## Protein content of pancreatic islets from wild-type NOD mice [1-522 of 2614]

Pancreatic islets were isolated from non-obese diabetic (NOD) mice, a strain that spontaneously develops autoimmune diabetes, and analysed whole by label-free proteomics. Islets contain insulin-producing beta cells, glucagon-producing alpha cells and other endocrine cells, embedded within exocrine pancreas that has to be separated away during isolation.

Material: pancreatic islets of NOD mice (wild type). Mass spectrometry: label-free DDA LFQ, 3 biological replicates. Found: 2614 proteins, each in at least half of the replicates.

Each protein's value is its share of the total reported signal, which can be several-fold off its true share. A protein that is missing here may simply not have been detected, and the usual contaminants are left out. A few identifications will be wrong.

rank	gene	name	amount (ppm)
1	Gcg	Pro-glucagon	46000
2	H2bc4/H2bc9/H2bc7/…	Histone H2B type 1-C/E/G	25000
3	Actg1	Actin, cytoplasmic 2	21000
4	Hist1h2af/H2aj/H2ac15/…	Histone H2A type 1-F	15000
5	H1-2	Histone H1.2	12000
6	Ins1	Insulin-1	10000
7	Eef1a1	Elongation factor 1-alpha 1	9400
8	H4c1	Histone H4	9100
9	Chga	Chromogranin-A	9100
10	H3-3a/H3-5/H3c1/…	Histone H3.3	8500
11	Hsp90b1	Endoplasmin	8400
12	Hspa5	Endoplasmic reticulum chaperone BiP	7300
13	Calr	Calreticulin	6900
14	Pdia3	Protein disulfide-isomerase A3	6600
15	H1-4	Histone H1.4	6000
16	Gapdh	Glyceraldehyde-3-phosphate dehydrogenase	5900
17	Rab6a/Rab6b	Ras-related protein Rab-6A	5600
18	Tuba1a/Tuba3a	Tubulin alpha-1A chain	5300
19	Atp5f1a	ATP synthase F(1) complex subunit alpha, mitochondrial	4800
20	Ywhae	14-3-3 protein epsilon	4800
21	Ppia	Peptidyl-prolyl cis-trans isomerase A	4600
22	P4hb	Protein disulfide-isomerase	4600
23	Slc25a4	ADP/ATP translocase 1	4300
24	Calm3/Calm2/Calm1/…	Calmodulin-3	4200
25	Hsp90ab1	Heat shock protein HSP 90-beta	4100
26	Atp5f1b	ATP synthase F(1) complex catalytic subunit beta, mitochondrial	4000
27	Hspa8	Heat shock cognate 71 kDa protein	3900
28	Rab1a	Ras-related protein Rab-1A	3800
29	Rplp2	Large ribosomal subunit protein P2	3700
30	Sod1	Superoxide dismutase [Cu-Zn]	3700
31	Acly	ATP-citrate synthase	3400
32	Ins2	Insulin-2	3200
33	Prdx1	Peroxiredoxin-1	3100
34	Mdh2	Malate dehydrogenase, mitochondrial	3000
35	Pdia6	Protein disulfide-isomerase A6	3000
36	Tubb4b	Tubulin beta-4B chain	2900
37	Pkm	Pyruvate kinase PKM	2900
38	Rps7	Small ribosomal subunit protein eS7	2900
39	Pebp1	Phosphatidylethanolamine-binding protein 1	2900
40	Ywhaz	14-3-3 protein zeta/delta	2800
41	Cpe	Carboxypeptidase E	2800
42	Hnrnpa2b1	Heterogeneous nuclear ribonucleoproteins A2/B1	2800
43	Rps27a	Ubiquitin-ribosomal protein eS31 fusion protein	2800
44	Cfl1	Cofilin-1	2700
45	Hadh	Hydroxyacyl-coenzyme A dehydrogenase, mitochondrial	2700
46	Pnlip	Pancreatic triacylglycerol lipase	2700
47	Scg2	Secretogranin-2	2700
48	Aco2	Aconitate hydratase, mitochondrial	2600
49	Nme2	Nucleoside diphosphate kinase B	2600
50	Vdac1	Non-selective voltage-gated ion channel VDAC1	2500
51	Npc2	NPC intracellular cholesterol transporter 2	2500
52	Nup155	Nuclear pore complex protein Nup155	2500
53	Hyou1	Hypoxia up-regulated protein 1	2500
54	Slc25a5	ADP/ATP translocase 2	2500
55	Scg3	Secretogranin-3	2400
56	Anxa5	Annexin A5	2400
57	Scg5	Neuroendocrine protein 7B2	2400
58	Eef2	Elongation factor 2	2400
59	Mdh1	Malate dehydrogenase, cytoplasmic	2200
60	Txn	Thioredoxin	2100
61	Ckap5	Cytoskeleton-associated protein 5	2100
62	Hbb-b1/Hbb-b2	Hemoglobin subunit beta-1	2100
63	Cela1	Chymotrypsin-like elastase family member 1	2100
64	Hspe1	10 kDa heat shock protein, mitochondrial	2100
65	Tuba1b	Tubulin alpha-1B chain	2100
66	Ptma	Prothymosin alpha	2100
67	Rpl14	Large ribosomal subunit protein eL14	2100
68	Psap	Prosaposin	2100
69	Ero1b	ERO1-like protein beta	2000
70	H1-0	Histone H1.0	2000
71	Pcsk2	Neuroendocrine convertase 2	2000
72	Hmgb1	High mobility group protein B1	2000
73	Pgk1	Phosphoglycerate kinase 1	2000
74	Fkbp2	Peptidyl-prolyl cis-trans isomerase FKBP2	2000
75	Maob	Amine oxidase [flavin-containing] B	1900
76	Creld1	Protein disulfide isomerase Creld1	1900
77	Rpl7a	Large ribosomal subunit protein eL8	1900
78	Rpsa	Small ribosomal subunit protein uS2	1800
79	Gstp1/Gstp2	Glutathione S-transferase P 1	1800
80	Ywhaq	14-3-3 protein theta	1800
81	Hnrnpa3	Heterogeneous nuclear ribonucleoprotein A3	1800
82	Rap1b	Ras-related protein Rap-1b	1800
83	Gnai2	Guanine nucleotide-binding protein G(i) subunit alpha-2	1800
84	Rps20	Small ribosomal subunit protein uS10	1800
85	Acat1	Acetyl-CoA acetyltransferase, mitochondrial	1700
86	Rps2	Small ribosomal subunit protein uS5	1700
87	Rpl6	Large ribosomal subunit protein eL6	1700
88	Rpl12	Large ribosomal subunit protein uL11	1700
89	Cyb5r3	NADH-cytochrome b5 reductase 3	1700
90	Rpl23a	Large ribosomal subunit protein uL23	1700
91	Vdac2	Non-selective voltage-gated ion channel VDAC2	1700
92	Idh2	Isocitrate dehydrogenase [NADP], mitochondrial	1700
93	Dpysl2	Dihydropyrimidinase-related protein 2	1700
94	Aldoa	Fructose-bisphosphate aldolase A	1600
95	Adh1	Alcohol dehydrogenase 1	1600
96	Rpl8	Large ribosomal subunit protein uL2	1600
97	Rplp1	Large ribosomal subunit protein P1	1600
98	Rpl27	Large ribosomal subunit protein eL27	1600
99	H1-5	Histone H1.5	1600
100	Prdx6	Peroxiredoxin-6	1600
101	Pfn1	Profilin-1	1600
102	Hsp90aa1	Heat shock protein HSP 90-alpha	1600
103	Slc7a5	Large neutral amino acids transporter small subunit 1	1600
104	Pdia4	Protein disulfide-isomerase A4	1600
105	Hspd1	60 kDa heat shock protein, mitochondrial	1500
106	Rpl22	Large ribosomal subunit protein eL22	1500
107	Cpa1	Carboxypeptidase A1	1500
108	Rps3	Small ribosomal subunit protein uS3	1500
109	Rps15a	Small ribosomal subunit protein uS8	1500
110	Hnrnpu	Heterogeneous nuclear ribonucleoprotein U	1400
111	Rplp0	Large ribosomal subunit protein uL10	1400
112	Rab3d	Ras-related protein Rab-3D	1400
113	Manf	Mesencephalic astrocyte-derived neurotrophic factor	1400
114	Rps25	Small ribosomal subunit protein eS25	1400
115	Rpl18	Large ribosomal subunit protein eL18	1400
116	Cycs	Cytochrome c, somatic	1400
117	Ran	GTP-binding nuclear protein Ran	1400
118	Rps8	Small ribosomal subunit protein eS8	1400
119	Rpl11	Large ribosomal subunit protein uL5	1400
120	Atp2a2	Sarcoplasmic/endoplasmic reticulum calcium ATPase 2	1400
121	Ppib	Peptidyl-prolyl cis-trans isomerase B	1400
122	Arf3/Arf1/Arf2	ADP-ribosylation factor 3	1400
123	Rpl21	Large ribosomal subunit protein eL21	1400
124	Cltc	Clathrin heavy chain 1	1400
125	Eef1d	Elongation factor 1-delta	1400
126	Pdia2	Protein disulfide-isomerase A2	1400
127	Pcbp1	Poly(rC)-binding protein 1	1300
128	Rpl17	Large ribosomal subunit protein uL22	1300
129	Rps9	Small ribosomal subunit protein uS4	1300
130	Rps4x	Small ribosomal subunit protein eS4	1300
131	Ddc	Aromatic-L-amino-acid decarboxylase	1300
132	Eno1	Alpha-enolase	1300
133	Rps3a	Small ribosomal subunit protein eS1	1300
134	Tubb5	Tubulin beta-5 chain	1300
135	Scgn	Secretagogin	1300
136	Lman1	Protein ERGIC-53	1300
137	Eif5a	Eukaryotic translation initiation factor 5A-1	1300
138	Rack1	Small ribosomal subunit protein RACK1	1200
139	Hnrnpd	Heterogeneous nuclear ribonucleoprotein D0	1200
140	Rhoa	Transforming protein RhoA	1200
141	Rps5	Small ribosomal subunit protein uS7	1200
142	Rpl27a	Large ribosomal subunit protein uL15	1200
143	Eef1b	Elongation factor 1-beta	1200
144	Rpn2	Dolichyl-diphosphooligosaccharide--protein glycosyltransferase subunit 2	1200
145	Acta1/Actc1/Acta2/…	Actin, alpha skeletal muscle	1200
146	Rpl34	Large ribosomal subunit protein eL34	1200
147	Canx	Calnexin	1200
148	Tpi1	Triosephosphate isomerase	1200
149	Ckap4	Cytoskeleton-associated protein 4	1200
150	Pgam1	Phosphoglycerate mutase 1	1200
151	Myl6	Myosin light polypeptide 6	1200
152	Gstm1	Glutathione S-transferase Mu 1	1200
153	Nup93	Nuclear pore complex protein Nup93	1200
154	Rpl10a	Large ribosomal subunit protein uL1	1200
155	Rps6	Small ribosomal subunit protein eS6	1200
156	Reg1	Lithostathine-1	1200
157	Hnrnpk	Heterogeneous nuclear ribonucleoprotein K	1200
158	Tpt1	Translationally-controlled tumor protein	1200
159	Rps18	Small ribosomal subunit protein uS13	1200
160	Glud1	Glutamate dehydrogenase 1, mitochondrial	1200
161	Mif	Macrophage migration inhibitory factor	1200
162	Vdac3	Non-selective voltage-gated ion channel VDAC3	1200
163	Vcp	Transitional endoplasmic reticulum ATPase	1200
164	Rpl15	Large ribosomal subunit protein eL15	1200
165	Gnb2	Guanine nucleotide-binding protein G(I)/G(S)/G(T) subunit beta-2	1200
166	Rpl5	Large ribosomal subunit protein uL18	1100
167	Slc25a3	Solute carrier family 25 member 3	1100
168	Sytl4	Synaptotagmin-like protein 4	1100
169	Prdx2	Peroxiredoxin-2	1100
170	Rpl7	Large ribosomal subunit protein uL30	1100
171	Cplx2	Complexin-2	1100
172	Rps11	Small ribosomal subunit protein uS17	1100
173	Arf5	ADP-ribosylation factor 5	1100
174	Rpl13a	Large ribosomal subunit protein uL13	1100
175	Arhgdia	Rho GDP-dissociation inhibitor 1	1100
176	Fau	Ubiquitin-like FUBI-ribosomal protein eS30 fusion protein	1100
177	Tmed10	Transmembrane emp24 domain-containing protein 10	1100
178	Got2	Aspartate aminotransferase, mitochondrial	1100
179	Fkbp1a	Peptidyl-prolyl cis-trans isomerase FKBP1A	1100
180	Rab2a	Ras-related protein Rab-2A	1100
181	Rab3a	Ras-related protein Rab-3A	1100
182	Mapk3	Mitogen-activated protein kinase 3	1100
183	Ass1	Argininosuccinate synthase	1100
184	Tkt	Transketolase	1100
185	Rps16	Small ribosomal subunit protein uS9	1100
186	Anxa6	Annexin A6	1000
187	Rpl4	Large ribosomal subunit protein uL4	1000
188	Cdc42	Cell division control protein 42 homolog	1000
189	Rab7a	Ras-related protein Rab-7a	1000
190	Rpl23	Large ribosomal subunit protein uL14	1000
191	H2az2/H2az1	Histone H2A.V	1000
192	Atp5f1d	ATP synthase F(1) complex subunit delta, mitochondrial	1000
193	Rpl32	Large ribosomal subunit protein eL32	1000
194	Tpm3	Tropomyosin alpha-3 chain	1000
195	Ahcy	Adenosylhomocysteinase	1000
196	Nme1	Nucleoside diphosphate kinase A	1000
197	Rpl3	Large ribosomal subunit protein uL3	990
198	Cel	Bile salt-activated lipase	990
199	Ptms	Parathymosin	980
200	Atp5pd	ATP synthase peripheral stalk subunit d, mitochondrial	980
201	Erh	Enhancer of rudimentary homolog	970
202	Rpn1	Dolichyl-diphosphooligosaccharide--protein glycosyltransferase subunit 1	960
203	Vat1	Synaptic vesicle membrane protein VAT-1 homolog	960
204	Eif4a2	Eukaryotic initiation factor 4A-II	950
205	Sar1a	Small COPII coat GTPase SAR1A	950
206	Pcbd1	Pterin-4-alpha-carbinolamine dehydratase	950
207	Taldo1	Transaldolase	940
208	Atp5f1c	ATP synthase F(1) complex subunit gamma, mitochondrial	930
209	Dynll2/Dynll1	Dynein light chain 2, cytoplasmic	930
210	Sec61a1/Sec61a2	Protein transport protein Sec61 subunit alpha isoform 1	930
211	Atp5pb	ATP synthase peripheral stalk subunit b, mitochondrial	920
212	Cst3	Cystatin-C	920
213	Atp5po	ATP synthase peripheral stalk subunit OSCP, mitochondrial	900
214	Rpl13	Large ribosomal subunit protein eL13	900
215	Dld	Dihydrolipoyl dehydrogenase, mitochondrial	890
216	Nucb2	Nucleobindin-2	890
217	Rab5c	Ras-related protein Rab-5C	890
218	Hadhb	Trifunctional enzyme subunit beta, mitochondrial	890
219	Erp27	Endoplasmic reticulum resident protein 27	890
220	Rps13	Small ribosomal subunit protein uS15	890
221	Ywhag	14-3-3 protein gamma	890
222	Rpl9	Large ribosomal subunit protein uL6	890
223	Hnrnpab	Heterogeneous nuclear ribonucleoprotein A/B	890
224	Rpl35	Large ribosomal subunit protein uL29	880
225	Eef1g	Elongation factor 1-gamma	880
226	Chgb	Secretogranin-1	880
227	Cela3b	Chymotrypsin-like elastase family member 3B	870
228	Srsf2	Serine/arginine-rich splicing factor 2	860
229	Ssr1	Translocon-associated protein subunit alpha	860
230	Ckb	Creatine kinase B-type	860
231	Rps28	Small ribosomal subunit protein eS28	850
232	Rpl26	Large ribosomal subunit protein uL24	850
233	Rps19	Small ribosomal subunit protein eS19	850
234	Erp44	Endoplasmic reticulum resident protein 44	840
235	Sec61b	Protein transport protein Sec61 subunit beta	840
236	Gdi2	Rab GDP dissociation inhibitor beta	840
237	Park7	Parkinson disease protein 7 homolog	830
238	Rps14	Small ribosomal subunit protein uS11	830
239	Rnase1	Ribonuclease pancreatic	830
240	Gpi	Glucose-6-phosphate isomerase	820
241	Rab27a	Ras-related protein Rab-27A	820
242	Cyb5b	Cytochrome b5 type B	810
243	Copb1	Coatomer subunit beta	810
244	Hdgfl3	Hepatoma-derived growth factor-related protein 3	810
245	Set	Protein SET	800
246	Rab11b/Rab11a	Ras-related protein Rab-11B	800
247	Hba	Hemoglobin subunit alpha	790
248	Esd	S-formylglutathione hydrolase	790
249	Rrbp1	Ribosome-binding protein 1	790
250	Etfa	Electron transfer flavoprotein subunit alpha, mitochondrial	790
251	Sfpq	Splicing factor, proline- and glutamine-rich	790
252	Akr1a1	Aldo-keto reductase family 1 member A1	780
253	Rpl29	Large ribosomal subunit protein eL29	780
254	Alyref	THO complex subunit 4	780
255	Hadha	Trifunctional enzyme subunit alpha, mitochondrial	780
256	Snd1	Staphylococcal nuclease domain-containing protein 1	770
257	Pcbp2	Poly(rC)-binding protein 2	770
258	Ahcyl1	S-adenosylhomocysteine hydrolase-like protein 1	760
259	Pnliprp1	Inactive pancreatic lipase-related protein 1	760
260	Cstb	Cystatin-B	760
261	Lrrc59	Leucine-rich repeat-containing protein 59	750
262	Gcat	2-amino-3-ketobutyrate coenzyme A ligase, mitochondrial	750
263	Sdha	Succinate dehydrogenase [ubiquinone] flavoprotein subunit, mitochondrial	750
264	Ywhab	14-3-3 protein beta/alpha	750
265	Fh	Fumarate hydratase, mitochondrial	740
266	Ppp2ca/Ppp2cb	Serine/threonine-protein phosphatase 2A catalytic subunit alpha isoform	740
267	Ppp1r12c	Protein phosphatase 1 regulatory subunit 12C	740
268	Atp2a3	Sarcoplasmic/endoplasmic reticulum calcium ATPase 3	730
269	Pc	Pyruvate carboxylase, mitochondrial	730
270	Rpl31	Large ribosomal subunit protein eL31	730
271	Psma5	Proteasome subunit alpha type-5	720
272	Ddost	Dolichyl-diphosphooligosaccharide--protein glycosyltransferase 48 kDa subunit	720
273	Vim	Vimentin	720
274	Ptges3	Prostaglandin E synthase 3	710
275	Ube2n	Ubiquitin-conjugating enzyme E2 N	710
276	Tubb2a	Tubulin beta-2A chain	710
277	Dars1	Aspartate--tRNA ligase, cytoplasmic	700
278	Sec22b	Vesicle-trafficking protein SEC22b	700
279	Cox4i1	Cytochrome c oxidase subunit 4 isoform 1, mitochondrial	700
280	Rps12	Small ribosomal subunit protein eS12	700
281	Rab14	Ras-related protein Rab-14	700
282	Anp32a	Acidic leucine-rich nuclear phosphoprotein 32 family member A	700
283	Atp6v1a	V-type proton ATPase catalytic subunit A	700
284	Fkbp11	Peptidyl-prolyl cis-trans isomerase FKBP11	690
285	Dstn	Destrin	690
286	Sod2	Superoxide dismutase [Mn], mitochondrial	690
287	Tmed9	Transmembrane emp24 domain-containing protein 9	680
288	Ctsb	Cathepsin B	680
289	Prkcsh	Glucosidase 2 subunit beta	670
290	Prdx4	Peroxiredoxin-4	670
291	Idh3a	Isocitrate dehydrogenase [NAD] subunit alpha, mitochondrial	670
292	Gnb1	Guanine nucleotide-binding protein G(I)/G(S)/G(T) subunit beta-1	670
293	Klc4	Kinesin light chain 4	670
294	Rps23	Small ribosomal subunit protein uS12	670
295	Uqcrc1	Cytochrome b-c1 complex subunit 1, mitochondrial	670
296	Por	NADPH--cytochrome P450 reductase	660
297	Hint1	Adenosine 5'-monophosphoramidase HINT1	660
298	Rpl28	Large ribosomal subunit protein eL28	660
299	Pcsk1n	ProSAAS	660
300	Glul	Glutamine synthetase	650
301	Rps17	Small ribosomal subunit protein eS17	650
302	Slc25a12	Electrogenic aspartate/glutamate antiporter SLC25A12, mitochondrial	640
303	Srsf7	Serine/arginine-rich splicing factor 7	640
304	Gsr	Glutathione reductase, mitochondrial	640
305	Rpl10/Rpl10l	Large ribosomal subunit protein uL16	640
306	Rpl30	Large ribosomal subunit protein eL30	640
307	Macroh2a1	Core histone macro-H2A.1	630
308	Glo1	Lactoylglutathione lyase	630
309	Cisd1	CDGSH iron-sulfur domain-containing protein 1	630
310	Lgals1	Galectin-1	630
311	Ssr4	Translocon-associated protein subunit delta	630
312	Lman2	Vesicular integral-membrane protein VIP36	630
313	Hmgn2	Non-histone chromosomal protein HMG-17	620
314	Atp6v1b2	V-type proton ATPase subunit B, brain isoform	620
315	Psma7/Psma8	Proteasome subunit alpha type-7	620
316	Hdlbp	Vigilin	620
317	Tuba4a	Tubulin alpha-4A chain	620
318	Copa	Coatomer subunit alpha	620
319	Prdx5	Peroxiredoxin-5, mitochondrial	610
320	Sumo2/Sumo3	Small ubiquitin-related modifier 2	610
321	Syp	Synaptophysin	600
322	Rps26	Small ribosomal subunit protein eS26	600
323	Sec13	Protein SEC13 homolog	600
324	Copb2	Coatomer subunit beta'	600
325	Ptpa	Serine/threonine-protein phosphatase 2A activator	600
326	Akr1b1	Aldo-keto reductase family 1 member B1	600
327	Rpl18a	Large ribosomal subunit protein eL20	600
328	Msn	Moesin	600
329	Cap1	Adenylyl cyclase-associated protein 1	600
330	Hnrnpl	Heterogeneous nuclear ribonucleoprotein L	590
331	Stip1	Stress-induced-phosphoprotein 1	590
332	Hk1	Hexokinase-1	580
333	Ptprz1	Receptor-type tyrosine-protein phosphatase zeta	580
334	Lgals3bp	Galectin-3-binding protein	580
335	Rps27l	Small ribosomal subunit protein eS27-like	580
336	Psma4	Proteasome subunit alpha type-4	580
337	Rpl24	Large ribosomal subunit protein eL24	580
338	Gpd2	Glycerol-3-phosphate dehydrogenase, mitochondrial	580
339	Hspa9	Stress-70 protein, mitochondrial	570
340	Adh5	Alcohol dehydrogenase class-3	570
341	Uba1	Ubiquitin-like modifier-activating enzyme 1	570
342	Ptbp1	Polypyrimidine tract-binding protein 1	570
343	Etfb	Electron transfer flavoprotein subunit beta	570
344	Wdr1	WD repeat-containing protein 1	570
345	Akr1b8	Aldose reductase-related protein 2	570
346	Hnrnph1/Hnrnph2	Heterogeneous nuclear ribonucleoprotein H	560
347	Rpl19	Large ribosomal subunit protein eL19	560
348	Phb1	Prohibitin 1	560
349	Txnl1	Thioredoxin-like protein 1	560
350	Atp1a1	Sodium/potassium-transporting ATPase subunit alpha-1	560
351	Ivd	Isovaleryl-CoA dehydrogenase, mitochondrial	560
352	Spcs3	Signal peptidase complex subunit 3	550
353	Sars1	Serine--tRNA ligase, cytoplasmic	550
354	Cct2	T-complex protein 1 subunit beta	550
355	Prep	Prolyl endopeptidase	550
356	Pcsk1	Neuroendocrine convertase 1	550
357	Cct3	T-complex protein 1 subunit gamma	550
358	Cs	Citrate synthase, mitochondrial	540
359	Gripap1	GRIP1-associated protein 1	540
360	Rps27	Small ribosomal subunit protein eS27	540
361	Ywhah	14-3-3 protein eta	540
362	Suclg1	Succinate--CoA ligase [ADP/GDP-forming] subunit alpha, mitochondrial	540
363	Gdi1	Rab GDP dissociation inhibitor alpha	540
364	Echs1	Enoyl-CoA hydratase, mitochondrial	530
365	Rps10	Small ribosomal subunit protein eS10	530
366	Qdpr	Dihydropteridine reductase	530
367	Reep5	Receptor expression-enhancing protein 5	530
368	Stam2	Signal transducing adapter molecule 2	530
369	Selenbp1/Selenbp2	Methanethiol oxidase	530
370	Cox5b	Cytochrome c oxidase subunit 5B, mitochondrial	530
371	Gnao1	Guanine nucleotide-binding protein G(o) subunit alpha	530
372	Ncl	Nucleolin	520
373	Ganab	Neutral alpha-glucosidase AB	520
374	Ppp2r1a	Serine/threonine-protein phosphatase 2A 65 kDa regulatory subunit A alpha isoform	520
375	Arl8a	ADP-ribosylation factor-like protein 8A	520
376	Psma1	Proteasome subunit alpha type-1	520
377	Copg1	Coatomer subunit gamma-1	510
378	Myh9	Myosin-9	510
379	Sucla2	Succinate--CoA ligase [ADP-forming] subunit beta, mitochondrial	510
380	Dlat	Dihydrolipoyllysine-residue acetyltransferase component of pyruvate dehydrogenase complex, mitochondrial	510
381	Cct8	T-complex protein 1 subunit theta	500
382	Myo18a	Unconventional myosin-XVIIIa	500
383	Cnpy2	Protein canopy homolog 2	500
384	Npm1	Nucleophosmin	500
385	Tagln2	Transgelin-2	500
386	Prkar1a	cAMP-dependent protein kinase type I-alpha regulatory subunit	500
387	Cpq	Carboxypeptidase Q	500
388	Vapb	Vesicle-associated membrane protein-associated protein B	500
389	Mtch2	Mitochondrial carrier homolog 2	490
390	St13	Hsc70-interacting protein	490
391	Skt	Sickle tail protein	490
392	Mydgf	Myeloid-derived growth factor	490
393	Ldha	L-lactate dehydrogenase A chain	490
394	Aldh9a1	4-trimethylaminobutyraldehyde dehydrogenase	490
395	Hnrnpa1	Heterogeneous nuclear ribonucleoprotein A1	490
396	Anxa4	Annexin A4	490
397	Rnh1	Ribonuclease inhibitor	490
398	Rpl36a	Large ribosomal subunit protein eL42	490
399	Ppp1r1a	Protein phosphatase 1 regulatory subunit 1A	490
400	Cand1	Cullin-associated NEDD8-dissociated protein 1	490
401	Naga	Alpha-N-acetylgalactosaminidase	480
402	Sdf2l1	Stromal cell-derived factor 2-like protein 1	480
403	Ogdh	2-oxoglutarate dehydrogenase complex component E1	480
404	Dnajb11	DnaJ homolog subfamily B member 11	480
405	Pabpc1	Polyadenylate-binding protein 1	480
406	Psme1	Proteasome activator complex subunit 1	480
407	Slc25a1	Tricarboxylate transport protein, mitochondrial	480
408	Mthfd1	C-1-tetrahydrofolate synthase, cytoplasmic	480
409	Slc2a2	Solute carrier family 2, facilitated glucose transporter member 2	480
410	Sacm1l	Phosphatidylinositol-3-phosphatase SAC1	480
411	Ddx5	Probable ATP-dependent RNA helicase DDX5	480
412	Fus	RNA-binding protein FUS	470
413	Hnrnpm	Heterogeneous nuclear ribonucleoprotein M	470
414	Lcp1	Plastin-2	470
415	Rac1/Rac3	Ras-related C3 botulinum toxin substrate 1	470
416	Atp6v1e1	V-type proton ATPase subunit E 1	460
417	Arcn1	Coatomer subunit delta	460
418	Vat1l	Synaptic vesicle membrane protein VAT-1 homolog-like	460
419	Rps21	Small ribosomal subunit protein eS21	460
420	Dpp7	Dipeptidyl peptidase 2	460
421	Glod4	Glyoxalase domain-containing protein 4	460
422	Nt5c3a	Cytosolic 5'-nucleotidase 3A	460
423	Krt18	Keratin, type I cytoskeletal 18	460
424	Nup85	Nuclear pore complex protein Nup85	460
425	Pycr2	Pyrroline-5-carboxylate reductase 2	460
426	Rpl22l1	Ribosomal protein eL22-like 1	460
427	Suclg2	Succinate--CoA ligase [GDP-forming] subunit beta, mitochondrial	450
428	Iqgap1	Ras GTPase-activating-like protein IQGAP1	450
429	H2-K1	H-2 class I histocompatibility antigen, K-D alpha chain	450
430	Atp6v1g1	V-type proton ATPase subunit G 1	450
431	Uggt1	UDP-glucose:glycoprotein glucosyltransferase 1	450
432	Impa1	Inositol monophosphatase 1	450
433	Uqcrc2	Cytochrome b-c1 complex subunit 2, mitochondrial	450
434	Spcs2	Signal peptidase complex subunit 2	450
435	Rps15	Small ribosomal subunit protein uS19	450
436	Fbl	rRNA 2'-O-methyltransferase fibrillarin	450
437	Hnrnpc	Heterogeneous nuclear ribonucleoproteins C1/C2	450
438	Prdx3	Thioredoxin-dependent peroxide reductase, mitochondrial	440
439	Ndufb11	NADH dehydrogenase [ubiquinone] 1 beta subcomplex subunit 11, mitochondrial	440
440	Ctrc	Chymotrypsin-C	440
441	Phb2	Prohibitin-2	440
442	Prkaca	cAMP-dependent protein kinase catalytic subunit alpha	440
443	Prps1	Ribose-phosphate pyrophosphokinase 1	440
444	Tpd52	Tumor protein D52	440
445	Psma3	Proteasome subunit alpha type-3	440
446	Akap9	A-kinase anchor protein 9	440
447	Ndufv1	NADH dehydrogenase [ubiquinone] flavoprotein 1, mitochondrial	440
448	Phgdh	D-3-phosphoglycerate dehydrogenase	440
449	Krt8	Keratin, type II cytoskeletal 8	440
450	Sec31a	Protein transport protein Sec31A	440
451	Rpl35a	Large ribosomal subunit protein eL33	440
452	Rtn4	Reticulon-4	440
453	Rac2	Ras-related C3 botulinum toxin substrate 2	440
454	Actr1b	Beta-centractin	430
455	H1-1	Histone H1.1	430
456	Stt3a	Dolichyl-diphosphooligosaccharide--protein glycosyltransferase subunit STT3A	430
457	Naca	Nascent polypeptide-associated complex subunit alpha, muscle-specific form	430
458	Cct4	T-complex protein 1 subunit delta	430
459	Pdhb	Pyruvate dehydrogenase E1 component subunit beta, mitochondrial	430
460	Gpx1	Glutathione peroxidase 1	430
461	Cotl1	Coactosin-like protein	430
462	Cct7	T-complex protein 1 subunit eta	430
463	Cpa2	Carboxypeptidase A2	430
464	Uso1	General vesicular transport factor p115	420
465	Ndufs4	NADH dehydrogenase [ubiquinone] iron-sulfur protein 4, mitochondrial	420
466	Gstm2	Glutathione S-transferase Mu 2	420
467	Psma6	Proteasome subunit alpha type-6	420
468	Atp6v0d1	V-type proton ATPase subunit d 1	420
469	Ube2v2	Ubiquitin-conjugating enzyme E2 variant 2	420
470	Abracl	Costars family protein ABRACL	420
471	Dnpep	Aspartyl aminopeptidase	420
472	Ddx39b	Spliceosome RNA helicase Ddx39b	420
473	Hprt1	Hypoxanthine-guanine phosphoribosyltransferase	420
474	Lamp1	Lysosome-associated membrane glycoprotein 1	420
475	Pdha1	Pyruvate dehydrogenase E1 component subunit alpha, somatic form, mitochondrial	420
476	Sub1	Activated RNA polymerase II transcriptional coactivator p15	420
477	Gatd3	Glutamine amidotransferase-like class 1 domain-containing protein 3, mitochondrial	410
478	Ndufs6	NADH dehydrogenase [ubiquinone] iron-sulfur protein 6, mitochondrial	410
479	Cyc1	Cytochrome c1, heme protein, mitochondrial	410
480	Fahd1	Oxaloacetate tautomerase FAHD1, mitochondrial	410
481	Copz1	Coatomer subunit zeta-1	410
482	Tkfc	Triokinase/FMN cyclase	410
483	Hspa4	Heat shock 70 kDa protein 4	410
484	Dnajc3	DnaJ homolog subfamily C member 3	410
485	Atp6v0a1	V-type proton ATPase 116 kDa subunit a 1	410
486	Cct5	T-complex protein 1 subunit epsilon	400
487	Ndufa10	NADH dehydrogenase [ubiquinone] 1 alpha subcomplex subunit 10, mitochondrial	400
488	Lamp2	Lysosome-associated membrane glycoprotein 2	400
489	Psmb4	Proteasome subunit beta type-4	400
490	Nipsnap2	Protein NipSnap homolog 2	400
491	Wars1	Tryptophan--tRNA ligase, cytoplasmic	400
492	Cct6a	T-complex protein 1 subunit zeta	400
493	Pa2g4	Proliferation-associated protein 2G4	390
494	Pura	Transcriptional activator protein Pur-alpha	390
495	Nap1l1	Nucleosome assembly protein 1-like 1	390
496	Kif5b	Kinesin-1 heavy chain	390
497	Mlec	Malectin	390
498	Anxa2	Annexin A2	390
499	Capzb	F-actin-capping protein subunit beta	390
500	Dhrs4	Dehydrogenase/reductase SDR family member 4	390
501	Prmt1	Protein arginine N-methyltransferase 1	390
502	Dlst	Dihydrolipoyllysine-residue succinyltransferase component of 2-oxoglutarate dehydrogenase complex, mitochondrial	390
503	Rbmxl1/Rbmx	RNA binding motif protein, X-linked-like-1	380
504	Tardbp	TAR DNA-binding protein 43	380
505	Akr1c13	Aldo-keto reductase family 1 member C13	380
506	Actn4	Alpha-actinin-4	380
507	Sarnp	SAP domain-containing ribonucleoprotein	380
508	Ncam1	Neural cell adhesion molecule 1	380
509	Ptprn2	Receptor-type tyrosine-protein phosphatase N2	380
510	Nipsnap1	Protein NipSnap homolog 1	380
511	Immt	MICOS complex subunit Mic60	380
512	Nucb1	Nucleobindin-1	380
513	Ppid	Peptidyl-prolyl cis-trans isomerase D	380
514	Eif4a1	Eukaryotic initiation factor 4A-I	370
515	Psmb6	Proteasome subunit beta type-6	370
516	U2af2	Splicing factor U2AF 65 kDa subunit	370
517	Nnt	NAD(P) transhydrogenase, mitochondrial	370
518	Psmc6	26S proteasome regulatory subunit 10B	370
519	Cltb	Clathrin light chain B	370
520	Rp2	Protein XRP2	370
521	Tcp1	T-complex protein 1 subunit alpha	370
522	Rtn1	Reticulon-1	370

Pro-glucagon, insulin-1 and chromogranin-A sit near the top, together with the ER folding machinery of a secretory cell (endoplasmin, BiP, calreticulin, protein disulfide-isomerases) and carboxypeptidase E, which processes prohormones. Insulin is probably underestimated, because the mature hormone yields few tryptic peptides. Values are each protein's share of the total measured signal, not absolute amounts.